**Arabidopsis thaliana At5g10740, Probable protein phosphatase 2C 69**

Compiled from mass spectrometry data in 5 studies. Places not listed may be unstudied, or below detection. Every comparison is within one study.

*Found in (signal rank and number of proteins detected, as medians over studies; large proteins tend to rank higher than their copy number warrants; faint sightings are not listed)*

  seed | rank 4600 of 7800 (1 study)

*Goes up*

  leaves of mature rosette of Arabidopsis thaliana | ciaf1-1 mutant vs wild type Col-0 | 1.6x (n=2)
  Arabidopsis thaliana plants | nitrogen starvation vs control with nitrogen, in atg5 knockout | 3x (n=4)

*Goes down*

  whole seedlings of Arabidopsis thaliana Col-0 grown 3 days in the dark | 24 h white light vs 0 h (etiolated) | 1.7x (n=3)
  whole seedlings of Arabidopsis thaliana Col-0 grown 3 days in the dark | 48 h white light vs 0 h (etiolated) | 3.9x (n=3)
  whole seedlings of Arabidopsis thaliana Col-0 grown 3 days in the dark | 72 h white light vs 0 h (etiolated) | 2.1x (n=3)
  whole seedlings of Arabidopsis thaliana Col-0 grown 3 days in the dark | 96 h white light vs 0 h (etiolated) | 2.6x (n=3)
  Arabidopsis thaliana plants | carbon starvation vs control with carbon, in atg7 knockout | 1.6x (n=4)

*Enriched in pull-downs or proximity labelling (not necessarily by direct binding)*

  transgenic Arabidopsis thaliana seedlings expressing TurboID fusions, grown 16 days on 14N or 15N medium | BIN2-YFP-TurboID vs YFP-YFP-TurboID proximity labeling | 3.3x (n=2)